# Danio rerio smu1a (smu-1 suppressor of mec-8 and unc-52 homolog a (C. elegans))

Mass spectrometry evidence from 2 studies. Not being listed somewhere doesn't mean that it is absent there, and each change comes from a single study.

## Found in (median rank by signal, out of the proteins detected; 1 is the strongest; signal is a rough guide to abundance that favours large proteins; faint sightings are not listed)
larva: no. 1400 of 6000 (1 study)
ventricle: no. 2400 of 5000 (1 study)
atrium: no. 2500 of 5300 (1 study)